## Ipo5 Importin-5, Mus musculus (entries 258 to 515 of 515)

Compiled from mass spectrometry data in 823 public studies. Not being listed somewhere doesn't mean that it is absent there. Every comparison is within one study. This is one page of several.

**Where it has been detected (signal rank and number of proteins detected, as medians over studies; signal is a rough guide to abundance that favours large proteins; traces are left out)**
- intestinal smooth muscle | #560 of 960 (1 study)
- thoracic aorta | #1600 of 7900 (1 study)
- Paneth cells | #1300 of 4600 (1 study)
- lung tumor-derived cells | #810 of 1800 (1 study)
- small intestine | #1500 of 6000 (2 studies, 1300 to 1600)
- brown adipose tissue | #1300 of 4500 (10 studies, middle half 760 to 1900)
- ventral mesencephalon | #740 of 1500 (1 study)
- dentate gyrus | #1300 of 4700 (1 study)
- gonadal adipose tissue | #1500 of 6400 (1 study)
- right ventricle | #1300 of 4800 (4 studies, 1100 to 1700)
- Y1 cells | #1100 of 3400 (1 study)
- submandibular gland | #1200 of 3900 (1 study)
- blood basophils | #1200 of 3700 (1 study)
- cornea | #580 of 880 (1 study)
- subcutaneous adipose tissue | #1600 of 6200 (2 studies, 1500 to 1600)
- colon (Mus musculus with Citrobacter rodentium) | #1400 of 4700 (1 study)
- right atrium | #1500 of 5500 (2 studies, 940 to 2000)
- quadriceps muscle | #1100 of 3100 (3 studies, 900 to 1400)
- KP-1 cells | #1200 of 3600 (1 study)
- hepatocellular carcinoma tumor | #680 of 1100 (1 study)
- nucleus accumbens | #890 of 1900 (3 studies, 870 to 1300)
- mammary tumor cells | #1100 of 2800 (2 studies, 250 to 1900)
- intestine | #1600 of 6000 (4 studies, 1300 to 2500)
- Paneth cells (Mus musculus with Salmonella enterica) | #1400 of 4600 (1 study)
- colon crypt stem cells | #840 of 1600 (1 study)
- adipose tissue | #1700 of 6500 (1 study)
- peritoneal macrophages | #1800 of 6800 (1 study)
- left atrium | #1600 of 5300 (2 studies, 960 to 2200)
- Hoxb8-derived neutrophils | #1400 of 3900 (1 study)
- subcutaneous white adipose tissue | #1700 of 6100 (3 studies, 1600 to 1800)
- middle cerebral artery | #720 of 1100 (1 study)
- liver | #1600 of 5200 (73 studies, middle half 1400 to 2200)
- visceral adipose tissue | #1800 of 6300 (2 studies, 1600 to 2000)
- caudate putamen | #840 of 1500 (1 study)
- blood myeloid cells | #1700 of 6000 (1 study)
- tibialis anterior muscle | #980 of 1900 (4 studies, 480 to 1300)
- medial forebrain bundle | #860 of 1500 (1 study)
- cerebellum | #1500 of 4400 (10 studies, middle half 1100 to 1700)
- brainstem | #1600 of 5000 (2 studies, 1500 to 1800)
- cortical thymic epithelial cells | #1200 of 2900 (1 study)
- hippocampal CA pyramidal cell layer | #1400 of 3800 (1 study)
- kidney | #1700 of 5700 (21 studies, middle half 1300 to 2100)
- hippocampal graft (Homo sapiens with Mus musculus) | #2000 of 7600 (1 study)
- glomerular endothelial cells | #1500 of 4000 (1 study)
- colon enterocytes | #930 of 1500 (1 study)
- sublingual gland | #1500 of 3900 (1 study)
- primary hepatocytes | #1700 of 4900 (2 studies, 1300 to 2100)
- small intestine epithelium | #1600 of 4200 (2 studies, 1200 to 1900)
- Hepa 1-6 cells | #1900 of 6100 (2 studies, 930 to 2900)
- dentate gyrus granule cell layer | #1500 of 3700 (1 study)
- spinal cord | #1400 of 3300 (5 studies, 1100 to 2200)
- brain endothelial cells | #1600 of 4300 (5 studies, 1300 to 2300)
- forebrain excitatory neurons | #1700 of 4700 (1 study)
- mesangial cells | #1500 of 3500 (1 study)
- kidney glomerulus | #2400 of 8800 (1 study)
- aorta | #1600 of 4000 (4 studies, 1100 to 2600)
- cortical GFP-negative cells | #1600 of 3900 (2 studies, 1600 to 1700)
- back skin dermis | #1100 of 1900 (1 study)
- ear dermis | #1200 of 2000 (1 study)
- prostate | #1500 of 3100 (2 studies, 1400 to 1500)
- colon absorptive progenitor cells | #1100 of 1600 (1 study)
- splenic red pulp macrophages | #2100 of 6400 (1 study)
- glomerulus | #1900 of 5100 (4 studies, 910 to 3000)
- skeletal muscle fibers | #1200 of 1800 (1 study)
- aortic root | #1400 of 2400 (1 study)
- nucleus pulposus | #1800 of 4300 (1 study)
- cardiac endothelial cells | #1300 of 2100 (1 study)
- inhibitory forebrain neurons | #1700 of 3800 (1 study)
- motor cortex | #1300 of 2100 (1 study)
- saliva | #1500 of 2700 (1 study)
- liver-recruited macrophages | #2200 of 4600 (1 study)
- superior mesenteric artery | #1600 of 2400 (1 study)
- circle of Willis | #2000 of 4000 (1 study)
- hepatocytes | #2200 of 3900 (5 studies, 830 to 3100)
- kidney tubules | #3000 of 6100 (2 studies, 2900 to 3200)

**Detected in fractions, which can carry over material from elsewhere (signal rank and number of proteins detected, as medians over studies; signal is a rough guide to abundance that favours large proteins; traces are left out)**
- embryonic fibroblasts, cytoplasm | #56 of 2000 (1 study)
- embryonic stem cells, cytosol | #77 of 3300 (1 study)
- primary myoblasts, cytoplasm | #110 of 3800 (1 study)
- Renca cells, extracellular vesicles | #56 of 840 (1 study)
- C2C12 cells, cytoplasm | #180 of 6900 (1 study)
- testis, 80S ribosomes | #83 of 1400 (1 study)
- epiblast stem cells, chromatin | #150 of 4000 (1 study)
- MH-S cells, extracellular vesicles | #160 of 4300 (1 study)
- cortical cultures, culture medium (Mus musculus with Human alphaherpesvirus 1) | #130 of 2600 (1 study)
- pancreatic cancer cells, culture medium | #150 of 2800 (1 study)
- embryonic fibroblasts, membranes | #170 of 3700 (1 study)
- cortical cultures, culture medium | #160 of 2500 (1 study)
- TKE2 cells, extracellular vesicles | #110 of 1200 (1 study)
- frontal cortex, synaptosomes | #210 of 3000 (1 study)
- pancreas, soluble fraction | #240 of 4000 (1 study)
- SCLC cells, extracellular vesicles | #200 of 2300 (1 study)
- cytotoxic T cells, extracellular vesicles | #100 of 590 (1 study)
- Tm1 cells, culture medium | #140 of 940 (1 study)
- mesothelial cells, cytosol | #310 of 4200 (1 study)
- 4T1 cells, extracellular vesicles | #160 of 1100 (1 study)
- hepatic stellate cells, cytosol | #290 of 3100 (1 study)
- Melan-a cells, culture medium | #160 of 850 (1 study)
- 3T3-J2 fibroblasts, culture medium | #180 of 1100 (1 study)
- blood plasma, extracellular vesicles | #210 of 1500 (1 study)
- small intestine, extracellular vesicles | #160 of 900 (1 study)
- bone marrow c-Kit+ cells, culture medium | #180 of 1000 (1 study)
- E0771 LM2 cells, plasma membrane | #320 of 3300 (1 study)
- astrocytes, culture medium | #340 of 3400 (1 study)
- gastrocnemius muscle, soluble fraction | #390 of 4300 (1 study)
- M1 myeloid leukemia cells, cell surface | #170 of 800 (1 study)
- intestinal organoids, mitochondria | #320 of 2700 (1 study)
- MC38 cells, culture medium | #260 of 1800 (1 study)
- early differentiated embryonic stem cells, chromatin | #420 of 4200 (1 study)
- small intestinal epithelial cells, cytosol | #460 of 4900 (1 study)
- 9091 pancreatic cancer cells, culture medium | #350 of 2700 (1 study)
- gonadal white adipocytes, culture medium | #560 of 6900 (1 study)
- bone marrow, cytoplasm | #580 of 7300 (1 study)
- skeletal muscle, cytosol | #260 of 1500 (1 study)
- cerebral cortex, synaptoneurosomes | #680 of 8600 (1 study)
- bone marrow neutrophils, neutrophil extracellular traps (Mus musculus with SFTS virus) | #470 of 4200 (1 study)
- cerebral cortex, cytosol | #670 of 8200 (1 study)
- cytotoxic T cells, culture medium | #250 of 1000 (1 study)
- bone marrow-derived macrophages, culture medium | #280 of 1200 (1 study)
- brain, membranes | #520 of 4300 (2 studies)
- cortical neuron neurites, neurites | #540 of 4500 (1 study)
- embryonic stem cells, mitotic chromosomes | #450 of 3100 (1 study)
- hippocampus, cytosol | #730 of 7800 (1 study)
- brain, synaptic vesicles | #470 of 3100 (1 study)
- neocortex, 80S ribosomes | #400 of 2200 (1 study)
- Neuro-2a cells, soluble fraction | #310 of 1300 (1 study)
- T-cell blasts, exosomes | #490 of 3100 (1 study)
- stem cells, chromatin | #580 of 4300 (1 study)
- cancer-associated fibroblasts, culture medium | #520 of 3400 (1 study)
- embryonic fibroblasts, culture medium | #430 of 2300 (2 studies, 220 to 640)
- embryonic stem cells, nucleus | #610 of 4200 (3 studies, 41 to 1300)
- T-cell blasts, T-cell immunological synaptosomes | #550 of 3300 (1 study)
- embryonic stem cells, nuclear extract | #500 of 2700 (1 study)
- heart left ventricle, soluble fraction | #600 of 3800 (1 study)
- heart, membranes | #680 of 4900 (1 study)
- embryonic stem cells, chromatin | #630 of 3900 (4 studies, 180 to 1100)
- cortical neuron soma, soma | #790 of 5800 (1 study)
- C2C12 cells, nucleus | #790 of 5800 (1 study)
- J774 macrophages, light membranes | #580 of 3100 (1 study)
- 8661 pancreatic cancer cells, culture medium | #540 of 2600 (1 study)
- iKras PDAC cells, OOPS organic phase | #570 of 2800 (1 study)
- retina photoreceptor segments, photoreceptor segments | #620 of 3000 (1 study)
- bone marrow neutrophils, neutrophil extracellular traps | #800 of 4600 (1 study)
- cortical neurons, membranes | #570 of 2100 (1 study)
- lung, nuclear extract | #1200 of 7400 (1 study)
- dermal microvascular endothelial cells, extracellular vesicles | #800 of 3300 (1 study)
- GT1-7 cells, mitochondria | #820 of 3400 (1 study)
- hippocampus, FACS-sorted mossy fiber synaptosomes | #690 of 2400 (1 study)
- GT1-7 cells, light organelle pellet | #840 of 3500 (1 study)
- mesothelial cells, membranes | #1100 of 6000 (1 study)
- retina outer nuclear layer, outer nuclear layer | #810 of 3200 (1 study)
- brain, extracellular vesicles | #920 of 3700 (1 study)
- cerebral cortex, synaptosomes | #1200 of 6400 (2 studies, 1100 to 1300)
- liver, cytoplasm | #1300 of 6600 (1 study)
- striatum, synaptosomes | #1500 of 7800 (1 study)
- pluripotent stem cells, chromatin | #1300 of 5600 (1 study)
- spinal cord, insoluble fraction | #1100 of 3800 (1 study)
- hepatic stellate cells, membranes | #1100 of 3900 (1 study)
- hippocampus, synaptosomes | #1200 of 4800 (3 studies, 280 to 1400)
- bone marrow, membranes | #2000 of 8500 (1 study)
- liver, nuclear extract | #1900 of 6500 (1 study)
- brain microvessels, microvascular fragments | #2600 of 9100 (1 study)

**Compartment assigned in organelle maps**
- cytosol | RAW264.7 cells
- cytoplasm | liver

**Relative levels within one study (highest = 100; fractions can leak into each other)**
- right atrium 100, left atrium 91, right ventricle 65, left ventricle 46
- brain 100, liver 62, kidney 45
- thymus 100, spleen 51, lung 1, kidney 1
- BV-2 cells 100, cultured microglia 42, microglia 35
- brain 100, liver 61, kidney 56
- bone marrow 100, spleen 96, lung 71, brain 62, down to kidney 20
- fractions of neural stem cells: cytosol 100, whole 55, nucleus 13
- fractions of 4T1 cells: 2800 g pellet 100, large extracellular vesicles 97, blebbisomes 68, motile vesicles 29, down to small extracellular vesicles 28

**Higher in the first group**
- primary B cells from mouse lymph nodes, activated in culture; LPS + IL-4 stimulation vs naive: 3.9× (n=3)
- primary B cells from mouse lymph nodes; activated vs naive: 2.5× (n=3)
- CD19+ B cells sorted from lymph nodes of adult C57BL/6 mice; LPS and IL-4 (24 h) vs naive: 2.4× (n=3)
- B cells purified from lymph nodes of adult C57BL/6 mice; anti-CD40 + IL-4 (40 h) vs naive: 2.7× (n=3)
- B cells purified from lymph nodes of adult C57BL/6 mice; anti-IgM (40 h) vs naive: 3.4× (n=3)
- B cells purified from lymph nodes of adult C57BL/6 mice; anti-IgM + anti-CD40 (40 h) vs naive: 3.9× (n=3)
- B cells purified from lymph nodes of adult C57BL/6 mice; anti-IgM + anti-CD40 + IL-4 (40 h) vs naive: 3.8× (n=3)
- B cells purified from lymph nodes of adult C57BL/6 mice; anti-IgM + IL-4 (40 h) vs naive: 3.4× (n=3)
- sorted CD45-intermediate B220-intermediate IgM-negative pro- and pre-B cell precursors from bone marrow of mice; leukemia with homozygous mutant IL7R vs control pro/pre-B cells: 1.6× (n=3)
- CD8+ T cells from wild-type mice; CD3/CD28 stimulation for 48 h vs not stimulated, Foxk1 knockout: 4.1× (n=4)
- EpCAM+ colonic epithelial cells sorted from distal colon of C57BL/6 mice; wild-type C. rodentium-attached cells (6 dpi) vs uninfected: 1.4× (n=3)
- EpCAM+ colonic epithelial cells sorted from distal colon of C57BL/6 mice; CRM12 C. rodentium-attached cells (6 dpi) vs uninfected: 1.3× (n=3)
- mouse embryonic stem cells (E14TG2a) differentiated towards epiblast-like cells; 48 h of epiblast-like cell induction vs untreated: 2.1× (n=4)
- mouse embryonic stem cells (E14TG2a) differentiated towards epiblast-like cells; 72 h of epiblast-like cell induction vs untreated: 2.1× (n=4)
- mouse E14Tg2a embryonic stem cells; serum/LIF steady state vs 2iL ground state: 1.6× (n=3)
- mouse E14Tg2a embryonic stem cells; 2iL to serum/LIF for 3 days vs 2iL: 1.5× (n=3)
- mouse E14Tg2a embryonic stem cells; 2iL to serum/LIF for 7 days vs 2iL: 1.6× (n=3)
- hearts of 26-day-old Bud23 fl/fl mice; Bud23 knockout (Mck-Cre) vs Cre-negative littermate control: 1.8× (n=3)
- heart tissue of mice; heterozygous Chchd10 mutant knock-in vs wild type: 1.4× (n=4)
- kidney of adult mice; unilateral ureteral obstruction vs sham operation: 16× (n=5)
- whole lenses of postnatal day 1 C57BL/6J mice vs whole lenses of embryonic day 15.5 C57BL/6J mice; postnatal day 1 vs embryonic day 15.5, wild type: 1.6× (n=3)
- liver of male C57BL/6 mice; CCl4 vs olive oil control: 1.3× (n=3)
- liver of LAP-tTA/tetO-MYC mice; MYC-driven hepatocellular carcinoma (MYC on) vs normal liver (MYC off): 2.4× (n=9)
- cytoplasmic fraction of livers from 3-month-old C57BL/6 mice; hepatocyte-specific Atg7 knockout vs control: 1.9×
- liver of mice; partial hepatectomy vs control: 1.7× (n=7)
- lung tissue of mice; bleomycin vs saline, in Vcan heterozygous mice: 1.7× (n=3)
- allograft tumors of mouse melanoma cells grown in C57BL/6 mice; Ndufs4 knockout vs non-targeting control: 1.4× (n=4)
- naive CD4+ T cells purified from spleens of mice; 24 h activation with anti-CD3/CD28 vs resting, young mice: 3.8× (n=3)
- primary hepatocytes isolated from liver of adult male C57BL/6NTac mice and 2D-cultured vs liver of adult male C57BL/6NTac mice; 24 h 2D culture of primary hepatocytes vs whole liver: 3.2× (n=8)
- neural retina of mice; AdipoR1 knockout vs wild type: 2.5× (n=6)
- retinas of adult C57BL/6J mice; Rho P23H/WT retinitis pigmentosa model vs wild type: 1.6× (n=8)
- sorted male germ cells from mouse testis; zygotene vs leptotene spermatocytes: 1.5× (n=3)
- flow-sorted splenic CD4+ T cells from Plasmodium chabaudi-infected mice at day 6 of infection; activated (CD11a-positive) vs control (CD11a-negative) CD4+ T cells, in wild-type mice: 2× (n=3)
- flow-sorted splenic CD4+ T cells from Plasmodium chabaudi-infected mice at day 6 of infection; activated (CD11a-positive) vs control (CD11a-negative) CD4+ T cells, in P2rx7 knockout mice: 2.5× (n=3)
- tears of adult female mice; corneal abrasion (18 h) vs basal, in Pax6+/+ mice: 1.6× (n=5)

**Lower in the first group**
- conditioned medium of lethally irradiated mouse 3T3-J2 fibroblast feeder cells; low-quality vs standard-quality feeder layer, medium at 6 h: 3× (n=3)
- secreted proteins in concentrated culture supernatant of mouse 9091 pancreatic cancer cells; trametinib plus nintedanib (7 days) vs untreated: 2.2× (n=3)
- splenic follicular B cells from mice, sorted and activated in culture with anti-IgM and IL-4 for 24 h; Myc knockout vs control: 1.7× (n=3)
- primary B cells from mouse lymph nodes, activated in culture; rapamycin vs no rapamycin, both with anti-IgM + anti-CD40 + IL-4: 1.8× (n=3)
- brain of C57BL/6J mice; 4 weeks vs 1 week of age: 1.5× (n=9)
- mouse C3H10T1/2 cells; Acly shRNA knockdown vs control: 1.6× (n=3)
- decellularized extracellular matrix of colon from mice; DSS colitis day 10 vs healthy: 2.1× (n=5)
- decellularized extracellular matrix of colon from mice; DSS colitis day 80 vs healthy: 2.8× (n=5)
- EpCAM+ colonic epithelial cells sorted from distal colon of C57BL/6 mice; C. rodentium-attached vs non-attached cells, wild-type infection at 6 dpi: 1.5× (n=3)
- EpCAM+ colonic epithelial cells sorted from distal colon of C57BL/6 mice; C. rodentium-attached vs non-attached cells, CRM12 infection at 6 dpi: 1.4× (n=3)
- mouse embryonic fibroblasts and early iPSC colonies during reprogramming with Yamanaka factors; CYLD-deficient vs wild-type, day 3 of reprogramming: 2.4× (n=3)
- mouse embryonic fibroblasts and early iPSC colonies during reprogramming with Yamanaka factors; CYLD-deficient vs wild-type, day 4 of reprogramming: 2.2× (n=3)
- chromatin purified by SPACE from 46C mouse embryonic stem cells; 2i + LIF medium vs serum + LIF medium: 2.4× (n=2)
- ribosome-associated proteins enriched by RAPIDASH from mouse E14 embryonic stem cells vs ribosome-containing sucrose cushion pellet from mouse E14 embryonic stem cells; RAPIDASH eluate vs sucrose cushion pellet: 1.4× (n=3)
- neutrophils differentiated from mouse Hoxb8 cells for 4 days vs mouse Hoxb8 cell-derived progenitors, before differentiation; day 4 neutrophils vs day 0 progenitors, control cells: 2.6× (n=3)
- kidney of C57BL/6J mice; 4 weeks vs 1 week of age: 1.7× (n=10)
- cytoplasmic fraction of livers from 3-month-old C57BL/6 mice; p62 T352A knock-in vs p62 wild type, both with hepatocyte Atg7 knockout: 1.6×
- neocortex lysate of CD-1 mice; E15.5 vs E14: 1.5× (n=3)
- spleen of C57BL/6J mice; 4 weeks vs 1 week of age: 1.6× (n=10)
- testes of adult mice; Mov10l1 conditional knockout vs littermate control: 2.4× (n=5)
- testis of six-week-old male C57 mice; NHWD870 (4 mg/kg, 3 weeks) vs untreated: 1.6× (n=3)

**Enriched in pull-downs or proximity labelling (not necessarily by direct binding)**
- immunoprecipitates from adult mouse brain lysates; anti-Gαo immunoprecipitate (GDP-treated lysate) vs control IgG immunoprecipitate: 6.8× (n=3)
- streptavidin pull-downs of biotinylated proteins from BV-2 mouse microglia expressing TurboID alone vs streptavidin pull-downs of biotinylated proteins from untransduced BV-2 mouse microglia; TurboID-expressing cells vs untransduced cells, both with biotin and PBS: 27× (n=3)
- Strep-Tactin pull-downs from short-term expanded primary CD4+ T cells of mice; CD5-OST pull-down vs wild-type control pull-down, not stimulated: 110× (n=3)
- Strep-Tactin pull-downs from short-term expanded primary CD4+ T cells of mice; CD5-OST pull-down vs wild-type control pull-down, anti-CD3 and anti-CD4 stimulation for 30 s: 290× (n=3)
- Strep-Tactin pull-downs from short-term expanded primary CD4+ T cells of mice; CD5-OST pull-down vs wild-type control pull-down, anti-CD3 and anti-CD4 stimulation for 120 s: 160× (n=3)
- Strep-Tactin pull-downs from short-term expanded primary CD4+ T cells of mice; CD5-OST pull-down vs wild-type control pull-down, anti-CD3 and anti-CD4 stimulation for 300 s: 170× (n=3)
- Strep-Tactin pull-downs from short-term expanded primary CD4+ T cells of mice; CD5-OST pull-down vs wild-type control pull-down, pervanadate for 300 s: 78× (n=3)
- Strep-Tactin pull-downs from expanded primary CD4+ T cells of mice; Tim-3-OST pull-down vs wild-type control pull-down, pervanadate for 30 s: 18× (n=3)
- Strep-Tactin pull-downs from primary CD4+ T cells of mice; CD2-OST pull-down vs untagged wild-type control, non-stimulated: quantified only in CD2-OST unstimulated (n=3)
- Strep-Tactin pull-downs from primary CD4+ T cells of mice; CD2-OST pull-down vs untagged wild-type control, both after 5 min anti-CD2 stimulation: quantified only in CD2-OST anti-CD2 5 min (n=3)
- streptavidin pull-downs of biotin-tetrazine clicked proteins from mouse DC2.4 dendritic cells; 10 µM sterculic acid vs vehicle, no LPS: 2.6× (n=3)
- streptavidin pull-downs of biotin-tetrazine clicked proteins from mouse DC2.4 dendritic cells; 10 µM sterculic acid vs vehicle, both after 100 ng/mL LPS for 24 h: 2.3× (n=3)
- anti-FLAG pull-downs from formaldehyde-crosslinked doxycycline-inducible Dppa3-FLAG mouse embryonic stem cells; DPPA3-FLAG anti-FLAG pull-down vs control IgG: 59× (n=3)
- immunoprecipitates from nuclear extracts of mouse testis; anti-PRDM9 antibody IP vs rabbit serum mock IP: quantified only in anti-PRDM9 IP (n=3)

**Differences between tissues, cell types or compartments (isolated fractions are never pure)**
- extracellular vesicles from mouse 4T1 breast cancer cells; MoVes vs large EVs: 3.8× lower (n=3)
- Mus musculus; brain capillary fraction vs whole brain lysate: 3.7× lower (n=4)
- Mus musculus; isolated brain endothelial cells vs full brain tissue: 2× lower (n=4)
- Mus musculus; villi vs crypts, both pair-fed: 1.6× lower (n=7)
- Mus musculus; kidney vs brain: 2.2× lower (n=2)
- Mus musculus; kidney vs brain: 1.8× lower (n=2)
- heart tissue of mice; left atrium vs left ventricle: 2× higher (n=3)
- Mus musculus; liver vs brain: 1.6× lower (n=2)
- mouse neural stem cells; nucleus vs whole cell input: 4.2× lower (n=4)
- mouse neural stem cells; nucleus vs cytosol: 7.5× lower (n=4)
- Mus musculus; pDC vs cDC1: 1.6× lower (n=4)
- Mus musculus; outer nuclear layer vs photoreceptor segments, in control mice: 1.5× lower (n=6)
- heart tissue of mice; right atrium vs right ventricle: 1.5× higher (n=3)
- Mus musculus; epithelial cell-enriched fraction vs whole jejunum tissue: 2× lower (n=9)
- Mus musculus T-cell blasts; TIS vs parental cell lysate: 1.8× lower (n=3)
- Mus musculus; thymus vs spleen: 1.7× higher (n=3)